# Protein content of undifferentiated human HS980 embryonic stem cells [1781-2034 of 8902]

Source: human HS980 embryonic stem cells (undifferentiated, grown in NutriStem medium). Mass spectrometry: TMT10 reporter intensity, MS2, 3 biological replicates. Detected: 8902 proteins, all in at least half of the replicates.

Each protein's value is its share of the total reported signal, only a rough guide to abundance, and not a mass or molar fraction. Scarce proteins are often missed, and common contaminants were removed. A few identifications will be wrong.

EHD1, EH domain-containing protein 1 [Q9H4M9] | 0.015%
POU5F1, POU domain, class 5, transcription factor 1 [Q01860] | 0.015%
GPRASP2, G-protein coupled receptor-associated sorting protein 2 [Q96D09] | 0.015%
SCP2, Sterol carrier protein 2 [P22307] | 0.015%
RP2, Protein XRP2 [O75695] | 0.015%
BCAR1, Breast cancer anti-estrogen resistance protein 1 [P56945] | 0.015%
RBPJ, Recombining binding protein suppressor of hairless [Q06330] | 0.015%
SRPK1, SRSF protein kinase 1 [Q96SB4] | 0.015%
TXNDC9, Thioredoxin domain-containing protein 9 [O14530] | 0.015%
DNAJB6, DnaJ homolog subfamily B member 6 [O75190] | 0.015%
AAMP, Angio-associated migratory cell protein [Q13685] | 0.015%
NT5C2, Cytosolic purine 5'-nucleotidase [P49902] | 0.015%
CAPG, Macrophage-capping protein [P40121] | 0.015%
MRPS5, Small ribosomal subunit protein uS5m [P82675] | 0.015%
SNRPB, Small nuclear ribonucleoprotein-associated proteins B and B' [P14678] | 0.015%
MRPS27, Small ribosomal subunit protein mS27 [Q92552] | 0.015%
ACTL6A, Actin-like protein 6A [O96019] | 0.015%
NEDD4L, E3 ubiquitin-protein ligase NEDD4-like [Q96PU5] | 0.015%
DNAJC10, DnaJ homolog subfamily C member 10 [Q8IXB1] | 0.015%
CCN1, CCN family member 1 [O00622] | 0.015%
ECT2, Protein ECT2 [Q9H8V3] | 0.015%
NPC2, NPC intracellular cholesterol transporter 2 [P61916] | 0.015%
SRI, Sorcin [P30626] | 0.015%
NUDT21, Cleavage and polyadenylation specificity factor subunit 5 [O43809] | 0.015%
POLD3, DNA polymerase delta subunit 3 [Q15054] | 0.015%
SALL2, Sal-like protein 2 [Q9Y467] | 0.015%
PLXNB2, Plexin-B2 [O15031] | 0.015%
RRP9, U3 small nucleolar RNA-interacting protein 2 [O43818] | 0.015%
NCOR2, Nuclear receptor corepressor 2 [Q9Y618] | 0.015%
CAB39, Calcium-binding protein 39 [Q9Y376] | 0.015%
ARMCX3, Armadillo repeat-containing X-linked protein 3 [Q9UH62] | 0.015%
CARMIL1, F-actin-uncapping protein LRRC16A [Q5VZK9] | 0.015%
IGBP1, Immunoglobulin-binding protein 1 [P78318] | 0.015%
LSG1, Large subunit GTPase 1 homolog [Q9H089] | 0.015%
PGP, Glycerol-3-phosphate phosphatase [A6NDG6] | 0.015%
GLUL, Glutamine synthetase [P15104] | 0.015%
YKT6, Synaptobrevin homolog YKT6 [O15498] | 0.015%
SKP1, S-phase kinase-associated protein 1 [P63208] | 0.015%
IDH2, Isocitrate dehydrogenase [NADP], mitochondrial [P48735] | 0.015%
MRTO4, mRNA turnover protein 4 homolog [Q9UKD2] | 0.015%
COPS5, COP9 signalosome complex subunit 5 [Q92905] | 0.015%
ATP6V1B2, V-type proton ATPase subunit B, brain isoform [P21281] | 0.015%
KIF14, Kinesin-like protein KIF14 [Q15058] | 0.015%
ZC3H13, Zinc finger CCCH domain-containing protein 13 [Q5T200] | 0.015%
GNA13, Guanine nucleotide-binding protein subunit alpha-13 [Q14344] | 0.015%
UBE2M, NEDD8-conjugating enzyme Ubc12 [P61081] | 0.015%
PRIM2, DNA primase large subunit [P49643] | 0.015%
UTP4, U3 small nucleolar RNA-associated protein 4 homolog [Q969X6] | 0.015%
ERBB2, Receptor tyrosine-protein kinase erbB-2 [P04626] | 0.015%
PPME1, Protein phosphatase methylesterase 1 [Q9Y570] | 0.015%
GATD3, Glutamine amidotransferase-like class 1 domain-containing protein 3, mitochondrial [P0DPI2] | 0.015%
CYB5R3, NADH-cytochrome b5 reductase 3 [P00387] | 0.015%
NT5DC1, 5'-nucleotidase domain-containing protein 1 [Q5TFE4] | 0.015%
RPL22, Large ribosomal subunit protein eL22 [P35268] | 0.015%
RPS28, Small ribosomal subunit protein eS28 [P62857] | 0.015%
UTP11, Probable U3 small nucleolar RNA-associated protein 11 [Q9Y3A2] | 0.015%
GSK3B, Glycogen synthase kinase-3 beta [P49841] | 0.015%
MLH1, DNA mismatch repair protein Mlh1 [P40692] | 0.015%
AK4, Adenylate kinase 4, mitochondrial [P27144] | 0.015%
FMR1, Fragile X messenger ribonucleoprotein 1 [A8MQB8] | 0.015%
DDOST, Dolichyl-diphosphooligosaccharide--protein glycosyltransferase 48 kDa subunit [P39656] | 0.015%
RIGI, Antiviral innate immune response receptor RIG-I [O95786] | 0.015%
SETX, Probable helicase senataxin [Q7Z333] | 0.015%
LYPLA2, Acyl-protein thioesterase 2 [O95372] | 0.015%
IQGAP3, Ras GTPase-activating-like protein IQGAP3 [Q86VI3] | 0.015%
PSMB4, Proteasome subunit beta type-4 [P28070] | 0.015%
OBSL1, Obscurin-like protein 1 [O75147] | 0.015%
BYSL, Bystin [Q13895] | 0.015%
HMGN2, Non-histone chromosomal protein HMG-17 [P05204] | 0.015%
METTL3, N(6)-adenosine-methyltransferase catalytic subunit METTL3 [Q86U44] | 0.015%
UBA3, NEDD8-activating enzyme E1 catalytic subunit [Q8TBC4] | 0.015%
NQO1, NAD(P)H dehydrogenase [quinone] 1 [P15559] | 0.015%
USP47, Ubiquitin carboxyl-terminal hydrolase 47 [Q96K76] | 0.015%
NIPSNAP1, Protein NipSnap homolog 1 [Q9BPW8] | 0.015%
TPM2, Beta tropomyosin isoform [A7XZE4] | 0.015%
POGZ, Pogo transposable element with ZNF domain [Q7Z3K3] | 0.015%
BRIX1, Ribosome biogenesis protein BRX1 homolog [Q8TDN6] | 0.015%
UFD1, Ubiquitin recognition factor in ER-associated degradation protein 1 [Q92890] | 0.015%
LUC7L, Putative RNA-binding protein Luc7-like 1 [Q9NQ29] | 0.015%
AKT2, RAC-beta serine/threonine-protein kinase [P31751] | 0.015%
ROR1, Inactive tyrosine-protein kinase transmembrane receptor ROR1 [Q01973] | 0.015%
SAR1A, Small COPII coat GTPase SAR1A [Q9NR31] | 0.015%
AMPD2, AMP deaminase 2 [Q01433] | 0.015%
PPAN, Suppressor of SWI4 1 homolog [Q9NQ55] | 0.015%
ZC3H4, Zinc finger CCCH domain-containing protein 4 [Q9UPT8] | 0.015%
ANAPC1, Anaphase-promoting complex subunit 1 [Q9H1A4] | 0.015%
PITPNA, Phosphatidylinositol transfer protein alpha isoform [Q00169] | 0.015%
SURF6, Surfeit locus protein 6 [O75683] | 0.015%
RRAGC, Ras-related GTP-binding protein C [Q9HB90] | 0.015%
CASP3, Caspase-3 [P42574] | 0.015%
SRP9, Signal recognition particle 9 kDa protein [P49458] | 0.015%
CDC42, Cell division control protein 42 homolog [P60953] | 0.015%
CSK, Tyrosine-protein kinase CSK [P41240] | 0.015%
RBM12B, RNA-binding protein 12B [Q8IXT5] | 0.015%
BAG6, Large proline-rich protein BAG6 [P46379] | 0.015%
AP1M2, AP-1 complex subunit mu-2 [Q9Y6Q5] | 0.014%
FANCD2, Fanconi anemia group D2 protein [Q9BXW9] | 0.014%
PYCR2, Pyrroline-5-carboxylate reductase 2 [Q96C36] | 0.014%
SDF4, 45 kDa calcium-binding protein [Q9BRK5] | 0.014%
CCDC88A, Girdin [Q3V6T2] | 0.014%
DDI2, Protein DDI1 homolog 2 [Q5TDH0] | 0.014%
DCTN4, Dynactin subunit 4 [Q9UJW0] | 0.014%
MECP2, Methyl-CpG-binding protein 2 [P51608] | 0.014%
PSMD7, 26S proteasome non-ATPase regulatory subunit 7 [P51665] | 0.014%
CDC16, Cell division cycle protein 16 homolog [Q13042] | 0.014%
EEF1E1, Eukaryotic translation elongation factor 1 epsilon-1 [O43324] | 0.014%
SNX6, Sorting nexin-6 [Q9UNH7] | 0.014%
RAD23B, UV excision repair protein RAD23 homolog B [P54727] | 0.014%
RABGAP1, Rab GTPase-activating protein 1 [Q9Y3P9] | 0.014%
NAP1L4, Nucleosome assembly protein 1-like 4 [Q99733] | 0.014%
SRSF9, Serine/arginine-rich splicing factor 9 [Q13242] | 0.014%
JPT1, Jupiter microtubule associated homolog 1 [Q9UK76] | 0.014%
SMPD4 [H7BXF4] | 0.014%
NANS, N-acetylneuraminate-9-phosphate synthase [Q9NR45] | 0.014%
PSME4, Proteasome activator complex subunit 4 [Q14997] | 0.014%
GMFB, Glia maturation factor beta [P60983] | 0.014%
TBCE, Tubulin-specific chaperone E [Q15813] | 0.014%
TUBB3, Tubulin beta-3 chain [Q13509] | 0.014%
ATP6V1E1, V-type proton ATPase subunit E 1 [P36543] | 0.014%
MRPL37, Large ribosomal subunit protein mL37 [Q9BZE1] | 0.014%
ARMC6, Armadillo repeat-containing protein 6 [Q6NXE6] | 0.014%
AP1G1, AP-1 complex subunit gamma-1 [O43747] | 0.014%
DMXL1, DmX-like protein 1 [Q9Y485] | 0.014%
TFIP11, Tuftelin-interacting protein 11 [Q9UBB9] | 0.014%
AP1M1, AP-1 complex subunit mu-1 [Q9BXS5] | 0.014%
RTCA, RNA 3'-terminal phosphate cyclase [O00442] | 0.014%
CBL, E3 ubiquitin-protein ligase CBL [P22681] | 0.014%
NUDT5, ADP-sugar pyrophosphatase [Q9UKK9] | 0.014%
SH3KBP1, SH3 domain-containing kinase-binding protein 1 [Q96B97] | 0.014%
NELFB, Negative elongation factor B [Q8WX92] | 0.014%
NCLN, BOS complex subunit NCLN [Q969V3] | 0.014%
PPA2, Inorganic pyrophosphatase 2, mitochondrial [Q9H2U2] | 0.014%
SEPTIN10, Septin-10 [Q9P0V9] | 0.014%
CAVIN1, Caveolae-associated protein 1 [Q6NZI2] | 0.014%
BAG2, BAG family molecular chaperone regulator 2 [O95816] | 0.014%
BAIAP2, BAR/IMD domain-containing adapter protein 2 [Q9UQB8] | 0.014%
EIF2B4 [A0A087WTA5] | 0.014%
CCDC86, Coiled-coil domain-containing protein 86 [Q9H6F5] | 0.014%
IDH3B, Isocitrate dehydrogenase [NAD] subunit beta, mitochondrial [O43837] | 0.014%
SMARCE1, SWI/SNF-related matrix-associated actin-dependent regulator of chromatin subfamily E member 1 [Q969G3] | 0.014%
ARHGAP12, Rho GTPase-activating protein 12 [Q1RLN5] | 0.014%
STUB1, E3 ubiquitin-protein ligase CHIP [Q9UNE7] | 0.014%
DUT, Deoxyuridine 5'-triphosphate nucleotidohydrolase, mitochondrial [P33316] | 0.014%
ARFGAP3, ADP-ribosylation factor GTPase-activating protein 3 [Q9NP61] | 0.014%
PSMB1, Proteasome subunit beta type-1 [P20618] | 0.014%
PSMD5, 26S proteasome non-ATPase regulatory subunit 5 [Q16401] | 0.014%
ANKS1A, Ankyrin repeat and SAM domain-containing protein 1A [Q92625] | 0.014%
MIS18BP1, Mis18-binding protein 1 [Q6P0N0] | 0.014%
HMOX2, Heme oxygenase 2 [P30519] | 0.014%
PXN, Paxillin [P49023] | 0.014%
RAB10, Ras-related protein Rab-10 [P61026] | 0.014%
SEC61A1, Protein transport protein Sec61 subunit alpha isoform 1 [P61619] | 0.014%
STRN, Striatin [O43815] | 0.014%
RAB2A, Ras-related protein Rab-2A [P61019] | 0.014%
PSMB3, Proteasome subunit beta type-3 [P49720] | 0.014%
DHX16, Pre-mRNA-splicing factor ATP-dependent RNA helicase DHX16 [O60231] | 0.014%
IDH3A, Isocitrate dehydrogenase [NAD] subunit alpha, mitochondrial [P50213] | 0.014%
GPHN, Gephyrin [Q9NQX3] | 0.014%
STAM, Signal transducing adapter molecule 1 [Q92783] | 0.014%
DYNC1LI2, Cytoplasmic dynein 1 light intermediate chain 2 [O43237] | 0.014%
UBXN7, UBX domain-containing protein 7 [O94888] | 0.014%
RAVER1, Ribonucleoprotein PTB-binding 1 [Q8IY67] | 0.014%
MTDH, Protein LYRIC [Q86UE4] | 0.014%
INTS3, Integrator complex subunit 3 [Q68E01] | 0.014%
UROD, Uroporphyrinogen decarboxylase [P06132] | 0.014%
DPP9, Dipeptidyl peptidase 9 [Q86TI2] | 0.014%
LMAN1, Protein ERGIC-53 [P49257] | 0.014%
POGLUT2, Protein O-glucosyltransferase 2 [Q6UW63] | 0.014%
GPX4, Phospholipid hydroperoxide glutathione peroxidase GPX4 [P36969] | 0.014%
FABP3, Fatty acid-binding protein, heart [P05413] | 0.014%
ZNF326, DBIRD complex subunit ZNF326 [Q5BKZ1] | 0.014%
ALDH16A1, Aldehyde dehydrogenase family 16 member A1 [Q8IZ83] | 0.014%
COX5A, Cytochrome c oxidase subunit 5A, mitochondrial [P20674] | 0.014%
TAX1BP1, Tax1-binding protein 1 [Q86VP1] | 0.014%
RANBP3, Ran-binding protein 3 [B7Z7F3] | 0.014%
MCTS1, Malignant T-cell-amplified sequence 1 [Q9ULC4] | 0.014%
PHAX, Phosphorylated adapter RNA export protein [Q9H814] | 0.014%
UBE2K, Ubiquitin-conjugating enzyme E2 K [P61086] | 0.014%
SRSF5, Serine/arginine-rich splicing factor 5 [Q13243] | 0.014%
TRIM25, E3 ubiquitin/ISG15 ligase TRIM25 [Q14258] | 0.014%
SRC, Proto-oncogene tyrosine-protein kinase Src [P12931] | 0.014%
PDCD5, Programmed cell death protein 5 [O14737] | 0.014%
PREPL, Prolyl endopeptidase-like [Q4J6C6] | 0.014%
RIOK1, Serine/threonine-protein kinase RIO1 [Q9BRS2] | 0.014%
SCD, Stearoyl-CoA desaturase [O00767] | 0.014%
PQBP1, Polyglutamine-binding protein 1 [O60828] | 0.014%
HERC5, E3 ISG15--protein ligase HERC5 [Q9UII4] | 0.014%
DDX56, Probable ATP-dependent RNA helicase DDX56 [Q9NY93] | 0.014%
FRAS1, Extracellular matrix organizing protein FRAS1 [Q86XX4] | 0.014%
SARS2, Serine--tRNA ligase, mitochondrial [Q9NP81] | 0.014%
NOP53, Ribosome biogenesis protein NOP53 [Q9NZM5] | 0.014%
SPTBN2, Spectrin beta chain, non-erythrocytic 2 [O15020] | 0.014%
ANAPC7, Anaphase-promoting complex subunit 7 [Q9UJX3] | 0.014%
EHBP1, EH domain-binding protein 1 [Q8NDI1] | 0.014%
NMD3, 60S ribosomal export protein NMD3 [Q96D46] | 0.014%
AKAP1, A-kinase anchor protein 1, mitochondrial [Q92667] | 0.014%
TRNT1, CCA tRNA nucleotidyltransferase 1, mitochondrial [Q96Q11] | 0.014%
SMARCC2, SWI/SNF related BAF chromatin remodeling complex subunit C2 [F8VXC8] | 0.014%
PRIM1, DNA primase small subunit [P49642] | 0.014%
NUF2, Kinetochore protein Nuf2 [Q9BZD4] | 0.014%
ZNF532, Zinc finger protein 532 [Q9HCE3] | 0.014%
ADD1, Alpha-adducin [P35611] | 0.014%
A0A1W2PRB8, Cofactor required for Sp1 transcriptional activation subunit 6 | 0.014%
PAF1, RNA polymerase II-associated factor 1 homolog [Q8N7H5] | 0.014%
ARPC4, Actin-related protein 2/3 complex subunit 4 [P59998] | 0.014%
SPTLC1, Serine palmitoyltransferase 1 [O15269] | 0.014%
AGFG1, Arf-GAP domain and FG repeat-containing protein 1 [P52594] | 0.014%
MMS19, MMS19 nucleotide excision repair protein homolog [Q96T76] | 0.014%
DPYSL5, Dihydropyrimidinase-related protein 5 [Q9BPU6] | 0.014%
REXO4, RNA exonuclease 4 [Q9GZR2] | 0.014%
S100A10, Protein S100-A10 [P60903] | 0.014%
POP1, Ribonucleases P/MRP protein subunit POP1 [Q99575] | 0.014%
CAPN6, Calpain-6 [Q9Y6Q1] | 0.014%
ZZEF1, Zinc finger ZZ-type and EF-hand domain-containing protein 1 [O43149] | 0.014%
MAT2B, Methionine adenosyltransferase 2 subunit beta [Q9NZL9] | 0.014%
BICD2, Protein bicaudal D homolog 2 [Q8TD16] | 0.014%
PELO, Protein pelota homolog [Q9BRX2] | 0.014%
KPNA1, Importin subunit alpha-5 [P52294] | 0.014%
CLPB, Mitochondrial disaggregase [Q9H078] | 0.014%
CKMT1A, Creatine kinase U-type, mitochondrial [P12532] | 0.014%
DBI, Acyl-CoA-binding protein [P07108] | 0.014%
PMPCA, Mitochondrial-processing peptidase subunit alpha [Q10713] | 0.014%
WDR46, WD repeat-containing protein 46 [O15213] | 0.014%
CAPN2, Calpain-2 catalytic subunit [P17655] | 0.014%
NTPCR, Cancer-related nucleoside-triphosphatase [Q9BSD7] | 0.014%
TACC2, Transforming acidic coiled-coil-containing protein 2 [O95359] | 0.014%
ACADM, Medium-chain specific acyl-CoA dehydrogenase, mitochondrial [P11310] | 0.014%
MAPRE2, Microtubule-associated protein RP/EB family member 2 [Q15555] | 0.014%
RELCH, RAB11-binding protein RELCH [Q9P260] | 0.014%
EXOSC9, Exosome complex component RRP45 [Q06265] | 0.014%
NFXL1, NF-X1-type zinc finger protein NFXL1 [Q6ZNB6] | 0.014%
CHEK1, Serine/threonine-protein kinase Chk1 [O14757] | 0.014%
NSD1, Histone-lysine N-methyltransferase, H3 lysine-36 specific [Q96L73] | 0.014%
VPS4A, Vacuolar protein sorting-associated protein 4A [Q9UN37] | 0.014%
FBN2, Fibrillin-2 [P35556] | 0.014%
RRAS2, Ras-related protein R-Ras2 [P62070] | 0.014%
PCF11, Pre-mRNA cleavage complex 2 protein Pcf11 [O94913] | 0.014%
ABCC1, Multidrug resistance-associated protein 1 [P33527] | 0.014%
PPP1R7, Protein phosphatase 1 regulatory subunit 7 [Q15435] | 0.014%
RBM22, Pre-mRNA-splicing factor RBM22 [Q9NW64] | 0.014%
C19orf53, Leydig cell tumor 10 kDa protein homolog [Q9UNZ5] | 0.014%
CORO7-PAM16, Coronin [A0A0A6YYL4] | 0.013%
UBE2C, Ubiquitin-conjugating enzyme E2 C [O00762] | 0.013%
LSR, Lipolysis-stimulated lipoprotein receptor [Q86X29] | 0.013%
CSTF2, Cleavage stimulation factor subunit 2 [P33240] | 0.013%
PCYT1A, Choline-phosphate cytidylyltransferase A [P49585] | 0.013%
COG2, Conserved oligomeric Golgi complex subunit 2 [Q14746] | 0.013%
MAD2L1, Mitotic spindle assembly checkpoint protein MAD2A [Q13257] | 0.013%
TGOLN2, Trans-Golgi network integral membrane protein 2 [O43493] | 0.013%
ARRB2, Beta-arrestin-2 [P32121] | 0.013%
PLOD3, Multifunctional procollagen lysine hydroxylase and glycosyltransferase LH3 [O60568] | 0.013%
BROX, BRO1 domain-containing protein BROX [Q5VW32] | 0.013%
MPST, 3-mercaptopyruvate sulfurtransferase [P25325] | 0.013%
ARHGEF1, Rho guanine nucleotide exchange factor 1 [Q92888] | 0.013%